# vps-18, Vacuolar protein sorting-associated protein 18 homolog in Caenorhabditis elegans

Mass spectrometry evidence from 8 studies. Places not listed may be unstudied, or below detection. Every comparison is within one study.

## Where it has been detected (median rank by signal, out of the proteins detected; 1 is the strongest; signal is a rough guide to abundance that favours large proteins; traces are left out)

- young adult — #2300 of 5200 (2 studies, 2300 to 2400)
- whole animal — #3200 of 5500 (2 studies, 2900 to 3500)
- whole body — #3300 of 5700 (2 studies, 2500 to 4100)
- L4 larva — #3400 of 6000 (1 study)

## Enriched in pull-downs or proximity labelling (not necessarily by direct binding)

- Sip1 pull-down vs pre-immune serum control, at 20 °C, in antiserum co-immunoprecipitations from lysate of mixed-stage Caenorhabditis elegans worms: 2.7-fold (n=3)
- Hsp16.2 pull-down vs pre-immune serum control, at 20 °C, in antiserum co-immunoprecipitations from lysate of mixed-stage Caenorhabditis elegans worms: 2.5-fold (n=3)